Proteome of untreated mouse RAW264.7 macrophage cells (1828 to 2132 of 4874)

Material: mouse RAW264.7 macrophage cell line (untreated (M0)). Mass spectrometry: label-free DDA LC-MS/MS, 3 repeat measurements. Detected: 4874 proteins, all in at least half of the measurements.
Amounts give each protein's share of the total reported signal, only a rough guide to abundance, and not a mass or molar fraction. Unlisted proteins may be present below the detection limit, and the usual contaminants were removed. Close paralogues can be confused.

| symbol | protein | share (ppm) |
| --- | --- | --- |
| Dnph1 | 5-hydroxymethyl-dUMP N-hydrolase | 50 |
| Ndufb9 | NADH dehydrogenase [ubiquinone] 1 beta subcomplex subunit 9 | 50 |
| Nucks1 | Nuclear ubiquitous casein and cyclin-dependent kinase substrate 1 | 50 |
| Akt1 | RAC-alpha serine/threonine-protein kinase | 50 |
| Scly | Selenocysteine lyase | 50 |
| Uqcr10 | Cytochrome b-c1 complex subunit 9 | 50 |
| Cyb5b | Cytochrome b5 type B | 50 |
| Golga3 | Golgin subfamily A member 3 | 50 |
| Derl1 | Derlin-1 | 50 |
| Cryz | Quinone oxidoreductase | 50 |
| Irf5 | Interferon regulatory factor 5 | 50 |
| Rgs10 | Regulator of G-protein signaling 10 | 50 |
| Arrb2 | Beta-arrestin-2 | 50 |
| Impdh1 | Inosine-5'-monophosphate dehydrogenase 1 | 50 |
| Cdk9 | Cyclin-dependent kinase 9 | 50 |
| Hspa1b | Heat shock 70 kDa protein 1B | 50 |
| Tap1 | Antigen peptide transporter 1 | 50 |
| Vac14 | Protein VAC14 homolog | 50 |
| Pwp1 | Periodic tryptophan protein 1 homolog | 50 |
| Pip4k2a | Phosphatidylinositol 5-phosphate 4-kinase type-2 alpha | 50 |
| Ripk3 | Receptor-interacting serine/threonine-protein kinase 3 | 50 |
| Dnajc10 | DnaJ homolog subfamily C member 10 | 50 |
| Gnai3 | Guanine nucleotide-binding protein G(i) subunit alpha-3 | 50 |
| Wdr3 | WD repeat-containing protein 3 | 50 |
| Tars2 | Threonine--tRNA ligase, mitochondrial | 50 |
| Sfxn1 | Sideroflexin-1 | 49 |
| Rap2c | Ras-related protein Rap-2c | 49 |
| Shmt1 | Serine hydroxymethyltransferase, cytosolic | 49 |
| Mrpl17 | Large ribosomal subunit protein bL17m | 49 |
| Brox | BRO1 domain-containing protein BROX | 49 |
| Arl6ip5 | PRA1 family protein 3 | 49 |
| Prim2 | DNA primase large subunit | 49 |
| Cd2ap | CD2-associated protein | 49 |
| Osgep | tRNA N6-adenosine threonylcarbamoyltransferase | 49 |
| Cyp20a1 | Cytochrome P450 20A1 | 49 |
| Clpx | ATP-dependent clpX-like chaperone, mitochondrial | 49 |
| Hsd17b11 | Estradiol 17-beta-dehydrogenase 11 | 49 |
| Ndufs7 | NADH dehydrogenase [ubiquinone] iron-sulfur protein 7, mitochondrial | 49 |
| Gng2 | Guanine nucleotide-binding protein G(I)/G(S)/G(O) subunit gamma-2 | 49 |
| Opa1 | Dynamin-like GTPase OPA1, mitochondrial | 49 |
| Dhcr7 | 7-dehydrocholesterol reductase | 49 |
| Srpk2 | SRSF protein kinase 2 | 49 |
| Idi1 | Isopentenyl-diphosphate Delta-isomerase 1 | 49 |
| Nsdhl | Sterol-4-alpha-carboxylate 3-dehydrogenase, decarboxylating | 49 |
| Sec23ip | SEC23-interacting protein | 49 |
| Pmm2 | Phosphomannomutase 2 | 49 |
| Actbl2 | Beta-actin-like protein 2 | 49 |
| Nup54 | Nuclear pore complex protein Nup54 | 48 |
| Washc2 | WASH complex subunit 2 | 48 |
| Arid1a | AT-rich interactive domain-containing protein 1A | 48 |
| Pstpip1 | Proline-serine-threonine phosphatase-interacting protein 1 | 48 |
| Abcb7 | Iron-sulfur clusters transporter ABCB7, mitochondrial | 48 |
| Acp6 | Lysophosphatidic acid phosphatase type 6 | 48 |
| Fv4 | Retrovirus-related Env polyprotein from Fv-4 locus | 48 |
| Noc2l | Nucleolar complex protein 2 homolog | 48 |
| Gorasp2 | Golgi reassembly-stacking protein 2 | 48 |
| Kpna2 | Importin subunit alpha-1 | 48 |
| Clpp | ATP-dependent Clp protease proteolytic subunit, mitochondrial | 48 |
| Pid1 | PTB-containing, cubilin and LRP1-interacting protein | 48 |
| Atp1a3 | Sodium/potassium-transporting ATPase subunit alpha-3 | 48 |
| Myo9b | Unconventional myosin-IXb | 48 |
| Commd3 | COMM domain-containing protein 3 | 47 |
| Sumo2 | Small ubiquitin-related modifier 2 | 47 |
| Emc8 | ER membrane protein complex subunit 8 | 47 |
| Pnpla7 | Patatin-like phospholipase domain-containing protein 7 | 47 |
| Chtop | Chromatin target of PRMT1 protein | 47 |
| Ranbp9 | Ran-binding protein 9 | 47 |
| Ppp1cc | Serine/threonine-protein phosphatase PP1-gamma catalytic subunit | 47 |
| Nudcd1 | NudC domain-containing protein 1 | 47 |
| Sltm | SAFB-like transcription modulator | 47 |
| Memo1 | Protein MEMO1 | 47 |
| Chchd4 | Mitochondrial intermembrane space import and assembly protein 40 | 47 |
| Gdi1 | Rab GDP dissociation inhibitor alpha | 47 |
| Hnrnpdl | Heterogeneous nuclear ribonucleoprotein D-like | 47 |
| Cst3 | Cystatin-C | 47 |
| Tap2 | Antigen peptide transporter 2 | 47 |
| Frg1 | Protein FRG1 | 47 |
| Kbtbd11 | Kelch repeat and BTB domain-containing protein 11 | 47 |
| Apobec1 | C->U-editing enzyme APOBEC-1 | 47 |
| Eif2b4 | Translation initiation factor eIF2B subunit delta | 46 |
| Cops8 | COP9 signalosome complex subunit 8 | 46 |
| Plrg1 | Pleiotropic regulator 1 | 46 |
| Lsm8 | U6 snRNA-associated Sm-like protein LSm8 | 46 |
| Aldh3a2 | Aldehyde dehydrogenase family 3 member A2 | 46 |
| Ctbp2 | C-terminal-binding protein 2 | 46 |
| Zfr | Zinc finger RNA-binding protein | 46 |
| Rbm28 | RNA-binding protein 28 | 46 |
| Slc38a2 | Sodium-coupled neutral amino acid symporter 2 | 46 |
| Parp14 | Protein mono-ADP-ribosyltransferase PARP14 | 46 |
| Nol6 | Nucleolar protein 6 | 46 |
| Naxe | NAD(P)H-hydrate epimerase | 46 |
| Arpc5l | Actin-related protein 2/3 complex subunit 5-like protein | 46 |
| Rab3gap1 | Rab3 GTPase-activating protein catalytic subunit | 46 |
| Adam17 | Disintegrin and metalloproteinase domain-containing protein 17 | 46 |
| Pum1 | Pumilio homolog 1 | 46 |
| Fam162a | Protein FAM162A | 46 |
| Aip | AH receptor-interacting protein | 46 |
| Ppme1 | Protein phosphatase methylesterase 1 | 46 |
| Adnp | Activity-dependent neuroprotector homeobox protein | 46 |
| Cpsf1 | Cleavage and polyadenylation specificity factor subunit 1 | 46 |
| Nvl | Nuclear valosin-containing protein-like | 46 |
| Mrpl39 | Large ribosomal subunit protein mL39 | 46 |
| Vma22 | Vacuolar ATPase assembly protein VMA22 | 46 |
| Snap29 | Synaptosomal-associated protein 29 | 46 |
| Slc2a1 | Solute carrier family 2, facilitated glucose transporter member 1 | 46 |
| Ghitm | Growth hormone-inducible transmembrane protein | 46 |
| Spcs3 | Signal peptidase complex subunit 3 | 45 |
| Phax | Phosphorylated adapter RNA export protein | 45 |
| Eif4g3 | Eukaryotic translation initiation factor 4 gamma 3 | 45 |
| Pola1 | DNA polymerase alpha catalytic subunit | 45 |
| Tma7 | Translation machinery-associated protein 7 | 45 |
| Usp8 | Ubiquitin carboxyl-terminal hydrolase 8 | 45 |
| Dtymk | Thymidylate kinase | 45 |
| Tomm22 | Mitochondrial import receptor subunit TOM22 homolog | 45 |
| Sord | Sorbitol dehydrogenase | 45 |
| Adrm1 | Proteasomal ubiquitin receptor ADRM1 | 45 |
| Chmp7 | Charged multivesicular body protein 7 | 45 |
| Ada | Adenosine deaminase | 45 |
| Exosc9 | Exosome complex component RRP45 | 45 |
| Mrpl37 | Large ribosomal subunit protein mL37 | 45 |
| Cpsf2 | Cleavage and polyadenylation specificity factor subunit 2 | 45 |
| Cfdp1 | Craniofacial development protein 1 | 45 |
| Ubr1 | E3 ubiquitin-protein ligase UBR1 | 45 |
| Xpo7 | Exportin-7 | 45 |
| Thyn1 | Thymocyte nuclear protein 1 | 45 |
| Mrpl13 | Large ribosomal subunit protein uL13m | 45 |
| Scamp2 | Secretory carrier-associated membrane protein 2 | 45 |
| Znf207 | BUB3-interacting and GLEBS motif-containing protein ZNF207 | 45 |
| Poldip3 | Polymerase delta-interacting protein 3 | 45 |
| Necap2 | Adaptin ear-binding coat-associated protein 2 | 44 |
| Tomm5 | Mitochondrial import receptor subunit TOM5 homolog | 44 |
| Fxyd5 | FXYD domain-containing ion transport regulator 5 | 44 |
| Lsm2 | U6 snRNA-associated Sm-like protein LSm2 | 44 |
| Cmas | N-acylneuraminate cytidylyltransferase | 44 |
| Gk | Glycerol kinase | 44 |
| Ap3m1 | AP-3 complex subunit mu-1 | 44 |
| Ufd1 | Ubiquitin recognition factor in ER-associated degradation protein 1 | 44 |
| Wbp11 | WW domain-binding protein 11 | 44 |
| Pak1ip1 | p21-activated protein kinase-interacting protein 1 | 44 |
| Dnaja3 | DnaJ homolog subfamily A member 3, mitochondrial | 44 |
| Coasy | Bifunctional coenzyme A synthase | 44 |
| Srpk1 | SRSF protein kinase 1 | 44 |
| Vps11 | Vacuolar protein sorting-associated protein 11 homolog | 44 |
| Xrcc6 | X-ray repair cross-complementing protein 6 | 44 |
| Nhp2 | H/ACA ribonucleoprotein complex subunit 2 | 44 |
| Osbp | Oxysterol-binding protein 1 | 43 |
| Rabgap1 | Rab GTPase-activating protein 1 | 43 |
| Cdk4 | Cyclin-dependent kinase 4 | 43 |
| Aacs | Acetoacetyl-CoA synthetase | 43 |
| Vps18 | Vacuolar protein sorting-associated protein 18 homolog | 43 |
| Grk2 | Beta-adrenergic receptor kinase 1 | 43 |
| Agk | Acylglycerol kinase, mitochondrial | 43 |
| Luc7l | Putative RNA-binding protein Luc7-like 1 | 43 |
| Ppp3cb | Serine/threonine-protein phosphatase 2B catalytic subunit beta isoform | 43 |
| Rap2b | Ras-related protein Rap-2b | 43 |
| Glrx5 | Glutaredoxin-related protein 5, mitochondrial | 43 |
| Hacd3 | Very-long-chain (3R)-3-hydroxyacyl-CoA dehydratase 3 | 43 |
| Siglec1 | Sialoadhesin | 43 |
| Exosc8 | Exosome complex component RRP43 | 43 |
| Irgm1 | Immunity-related GTPase family M protein 1 | 43 |
| Tmco1 | Calcium load-activated calcium channel | 43 |
| Lypla1 | Acyl-protein thioesterase 1 | 43 |
| Nup37 | Nucleoporin Nup37 | 43 |
| Pwp2 | Periodic tryptophan protein 2 homolog | 43 |
| Crk | Adapter molecule crk | 43 |
| Sec11a | Signal peptidase complex catalytic subunit SEC11A | 43 |
| Btf3l4 | Transcription factor BTF3 homolog 4 | 43 |
| Rbm12 | RNA-binding protein 12 | 43 |
| Txlna | Alpha-taxilin | 43 |
| Eif4ebp1 | Eukaryotic translation initiation factor 4E-binding protein 1 | 43 |
| Mrps23 | Small ribosomal subunit protein mS23 | 43 |
| Lancl1 | Glutathione S-transferase LANCL1 | 43 |
| Rabep1 | Rab GTPase-binding effector protein 1 | 43 |
| Pus7 | Pseudouridylate synthase 7 homolog | 42 |
| Psmg1 | Proteasome assembly chaperone 1 | 42 |
| Crlf3 | Cytokine receptor-like factor 3 | 42 |
| Ncaph | Condensin complex subunit 2 | 42 |
| Stk3 | Serine/threonine-protein kinase 3 | 42 |
| Bckdhb | 2-oxoisovalerate dehydrogenase subunit beta, mitochondrial | 42 |
| Ufm1 | Ubiquitin-fold modifier 1 | 42 |
| Timm9 | Mitochondrial import inner membrane translocase subunit Tim9 | 42 |
| Thoc5 | THO complex subunit 5 homolog | 42 |
| Bid | BH3-interacting domain death agonist | 42 |
| Mydgf | Myeloid-derived growth factor | 42 |
| Mrps30 | Large ribosomal subunit protein mL65 | 42 |
| Capn1 | Calpain-1 catalytic subunit | 42 |
| Lsm7 | U6 snRNA-associated Sm-like protein LSm7 | 42 |
| Mak16 | Protein MAK16 homolog | 42 |
| Cd74 | H-2 class II histocompatibility antigen gamma chain | 42 |
| Cstf3 | Cleavage stimulation factor subunit 3 | 42 |
| Emc2 | ER membrane protein complex subunit 2 | 42 |
| Aatf | Protein AATF | 42 |
| Stx12 | Syntaxin-12 | 42 |
| Gabpa | GA-binding protein alpha chain | 42 |
| Wdfy1 | WD repeat and FYVE domain-containing protein 1 | 42 |
| Syne3 | Nesprin-3 | 42 |
| Mia3 | Transport and Golgi organization protein 1 homolog | 42 |
| Ergic1 | Endoplasmic reticulum-Golgi intermediate compartment protein 1 | 42 |
| Dennd4c | DENN domain-containing protein 4C | 42 |
| Eif2ak2 | Interferon-induced, double-stranded RNA-activated protein kinase | 42 |
| Tbc1d5 | TBC1 domain family member 5 | 42 |
| Git2 | ARF GTPase-activating protein GIT2 | 42 |
| Ppp2r5c | Serine/threonine-protein phosphatase 2A 56 kDa regulatory subunit gamma isoform | 42 |
| Vps45 | Vacuolar protein sorting-associated protein 45 | 42 |
| Abracl | Costars family protein ABRACL | 42 |
| Nup188 | Nucleoporin NUP188 | 42 |
| Acsl1 | Long-chain-fatty-acid--CoA ligase 1 | 41 |
| Hgs | Hepatocyte growth factor-regulated tyrosine kinase substrate | 41 |
| Ddx56 | Probable ATP-dependent RNA helicase DDX56 | 41 |
| Papola | Poly(A) polymerase alpha | 41 |
| Rsu1 | Ras suppressor protein 1 | 41 |
| Exosc3 | Exosome complex component RRP40 | 41 |
| Cdk2 | Cyclin-dependent kinase 2 | 41 |
| Pex11b | Peroxisomal membrane protein 11B | 41 |
| Gapvd1 | GTPase-activating protein and VPS9 domain-containing protein 1 | 41 |
| Ppp1cb | Serine/threonine-protein phosphatase PP1-beta catalytic subunit | 41 |
| Hibch | 3-hydroxyisobutyryl-CoA hydrolase, mitochondrial | 41 |
| Lgmn | Legumain | 41 |
| Hmgb3 | High mobility group protein B3 | 41 |
| Rrp1 | Ribosomal RNA processing protein 1 homolog A | 41 |
| Mccc1 | Methylcrotonoyl-CoA carboxylase subunit alpha, mitochondrial | 41 |
| Bud31 | Protein BUD31 homolog | 41 |
| Hint2 | Adenosine 5'-monophosphoramidase HINT2 | 41 |
| Prex1 | Phosphatidylinositol 3,4,5-trisphosphate-dependent Rac exchanger 1 protein | 41 |
| Thoc1 | THO complex subunit 1 | 41 |
| Fyb1 | FYN-binding protein 1 | 41 |
| Spg21 | Maspardin | 41 |
| Dock7 | Dedicator of cytokinesis protein 7 | 40 |
| Ahctf1 | Protein ELYS | 40 |
| Wdr13 | WD repeat-containing protein 13 | 40 |
| Vamp2 | Vesicle-associated membrane protein 2 | 40 |
| Seh1l | Nucleoporin SEH1 | 40 |
| Ftl1 | Ferritin light chain 1 | 40 |
| Cox20 | Cytochrome c oxidase assembly protein COX20, mitochondrial | 40 |
| Dynlrb1 | Dynein light chain roadblock-type 1 | 40 |
| Ipo11 | Importin-11 | 40 |
| Cc2d1b | Coiled-coil and C2 domain-containing protein 1B | 40 |
| Wdr26 | WD repeat-containing protein 26 | 40 |
| Rexo4 | RNA exonuclease 4 | 40 |
| Sptlc2 | Serine palmitoyltransferase 2 | 40 |
| Mettl1 | tRNA (guanine-N(7)-)-methyltransferase | 40 |
| Gnpnat1 | Glucosamine 6-phosphate N-acetyltransferase | 40 |
| Mtch1 | Mitochondrial carrier homolog 1 | 40 |
| Eefsec | Selenocysteine-specific elongation factor | 40 |
| Elac2 | Zinc phosphodiesterase ELAC protein 2 | 40 |
| Riok1 | Serine/threonine-protein kinase RIO1 | 40 |
| Dglucy | D-glutamate cyclase, mitochondrial | 40 |
| Srgap2 | SLIT-ROBO Rho GTPase-activating protein 2 | 40 |
| Dock10 | Dedicator of cytokinesis protein 10 | 40 |
| Mt2 | Metallothionein-2 | 40 |
| Snrpg | Small nuclear ribonucleoprotein G | 39 |
| Ubl4a | Ubiquitin-like protein 4A | 39 |
| Sdad1 | Protein SDA1 homolog | 39 |
| Kiaa2013 | Uncharacterized protein KIAA2013 | 39 |
| Dnttip2 | Deoxynucleotidyltransferase terminal-interacting protein 2 | 39 |
| Eno3 | Beta-enolase | 39 |
| Ndufs5 | NADH dehydrogenase [ubiquinone] iron-sulfur protein 5 | 39 |
| Comtd1 | Catechol O-methyltransferase domain-containing protein 1 | 39 |
| Mrps27 | Small ribosomal subunit protein mS27 | 39 |
| Slc7a5 | Large neutral amino acids transporter small subunit 1 | 39 |
| Riox1 | Ribosomal oxygenase 1 | 39 |
| Ktn1 | Kinectin | 39 |
| Phf5a | PHD finger-like domain-containing protein 5A | 39 |
| Nipsnap3b | Protein NipSnap homolog 3B | 39 |
| Hibadh | 3-hydroxyisobutyrate dehydrogenase, mitochondrial | 39 |
| Ccdc93 | Coiled-coil domain-containing protein 93 | 39 |
| Acadsb | Short/branched chain specific acyl-CoA dehydrogenase, mitochondrial | 39 |
| Drap1 | Dr1-associated corepressor | 39 |
| Smndc1 | Survival of motor neuron-related-splicing factor 30 | 39 |
| Cybc1 | Cytochrome b-245 chaperone 1 | 39 |
| Nfs1 | Cysteine desulfurase | 39 |
| Abraxas2 | BRISC complex subunit Abraxas 2 | 39 |
| Stx3 | Syntaxin-3 | 39 |
| Prps2 | Ribose-phosphate pyrophosphokinase 2 | 39 |
| Washc4 | WASH complex subunit 4 | 39 |
| Rrp1b | Ribosomal RNA processing protein 1 homolog B | 39 |
| Slc16a1 | Monocarboxylate transporter 1 | 39 |
| Dok2 | Docking protein 2 | 39 |
| Vwa8 | von Willebrand factor A domain-containing protein 8 | 38 |
| Rheb | GTP-binding protein Rheb | 38 |
| Ccdc50 | Coiled-coil domain-containing protein 50 | 38 |
| Nob1 | RNA-binding protein NOB1 | 38 |
| Lactb2 | Endoribonuclease LACTB2 | 38 |
| Sp110 | Sp110 nuclear body protein | 38 |
| Aldh3b1 | Aldehyde dehydrogenase family 3 member B1 | 38 |
| Hells | Lymphocyte-specific helicase | 38 |
| Ripk1 | Receptor-interacting serine/threonine-protein kinase 1 | 38 |
| Ifi202 | Interferon-activable protein 202 | 38 |
| Mrps5 | Small ribosomal subunit protein uS5m | 38 |
| Dhrs7b | Dehydrogenase/reductase SDR family member 7B | 38 |
| Ephx1 | Epoxide hydrolase 1 | 38 |
| Emg1 | Ribosomal RNA small subunit methyltransferase NEP1 | 38 |
| Iap | IgE-binding protein | 38 |
| Diaph2 | Protein diaphanous homolog 2 | 38 |
| Pon2 | Serum paraoxonase/arylesterase 2 | 38 |
| Washc5 | WASH complex subunit 5 | 38 |
| Vcpip1 | Deubiquitinating protein VCPIP1 | 38 |
| Cept1 | Choline/ethanolaminephosphotransferase 1 | 38 |
| Ndufaf2 | NADH dehydrogenase [ubiquinone] 1 alpha subcomplex assembly factor 2 | 38 |
| Hmgn5 | High mobility group nucleosome-binding domain-containing protein 5 | 38 |
| Prkacb | cAMP-dependent protein kinase catalytic subunit beta | 38 |
| Tbl1x | F-box-like/WD repeat-containing protein TBL1X | 38 |
| Mtx2 | Metaxin-2 | 38 |
| Itgal | Integrin alpha-L | 37 |
| Rdh11 | Retinol dehydrogenase 11 | 37 |